**MIF macrophage migration inhibitory factor (glycosylation-inhibiting factor) in Equus caballus [ENSECAP00000010567]**

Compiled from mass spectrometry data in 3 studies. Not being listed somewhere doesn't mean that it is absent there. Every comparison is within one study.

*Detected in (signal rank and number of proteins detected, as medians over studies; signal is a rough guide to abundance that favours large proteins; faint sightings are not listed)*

uterine fluid: #83 of 360 (1 study)
right atrium: #420 of 4800 (1 study)
left ventricle: #430 of 4500 (1 study)
right ventricle: #510 of 4600 (1 study)
left atrium: #570 of 4500 (1 study)
dental pulp: #250 of 880 (1 study)
yolk sac fluid: #350 of 660 (1 study)